== TG 12:0_34:1 ==

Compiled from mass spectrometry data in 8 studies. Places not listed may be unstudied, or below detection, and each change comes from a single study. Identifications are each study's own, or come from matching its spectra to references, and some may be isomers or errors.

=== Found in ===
  blood plasma (Homo sapiens) — 3 studies
  blood serum (Homo sapiens) — 1 study
  umbilical cord blood plasma (Homo sapiens) — 1 study
  MCF-7 cells (Homo sapiens) — 1 study
  T-47D cells (Homo sapiens) — 1 study
  A549 cells (Homo sapiens) — 1 study
  bone marrow-derived macrophages (Mus musculus) — 1 study

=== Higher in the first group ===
  acetylated LDL preload vs untreated, in bone marrow-derived macrophages from male C57BL/6J mice: 1.7x (n=4)
  TLR2 ligand (48 h) vs untreated, in bone marrow-derived macrophages from male C57BL/6J mice: 4.1x (n=4)
  TLR3 ligand (48 h) vs untreated, in bone marrow-derived macrophages from male C57BL/6J mice: 6.2x (n=4)
  TLR4 ligand (48 h) vs untreated, in bone marrow-derived macrophages from male C57BL/6J mice: 15x (n=4); this study has 7 more such comparisons
  TLR9 ligand (24 h) vs untreated, in bone marrow-derived macrophages differentiated in culture from C57BL/6J mice: 1.7x (n=4)
  TLR2 ligand (48 h) vs untreated, in bone marrow-derived macrophages differentiated in culture from C57BL/6J mice: 2.4x (n=4)
  TLR3 ligand (48 h) vs untreated, in bone marrow-derived macrophages differentiated in culture from C57BL/6J mice: 2.3x (n=4)
  TLR4 ligand (48 h) vs untreated, in bone marrow-derived macrophages differentiated in culture from C57BL/6J mice: 3.6x (n=4); this study has 2 more such comparisons
  TLR2 ligand (48 h) vs untreated, wild type, in bone marrow-derived macrophages from C57BL/6J mice: 2.8x (n=4)
  TLR3 ligand (48 h) vs untreated, wild type, in bone marrow-derived macrophages from C57BL/6J mice: 2.4x (n=3)
  TLR4 ligand (48 h) vs untreated, wild type, in bone marrow-derived macrophages from C57BL/6J mice: 3.7x (n=4)
  TLR2 ligand (48 h) vs untreated, TRIF knockout, in bone marrow-derived macrophages from C57BL/6J mice: 2x (n=4); this study has 2 more such comparisons
  giredestrant (1 nM, 7 days) vs DMSO, in human MCF-7 breast cancer cells: 1.6x (n=4)
  giredestrant plus palbociclib (7 days) vs DMSO, in human MCF-7 breast cancer cells: 2.1x (n=4)

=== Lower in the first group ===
  giredestrant (1 nM, 7 days) vs DMSO, in human T-47D breast cancer cells: 1.9x (n=4)
  palbociclib (200 nM, 7 days) vs DMSO, in human T-47D breast cancer cells: 1.6x (n=4)
  giredestrant plus palbociclib (7 days) vs DMSO, in human T-47D breast cancer cells: 2.8x (n=4)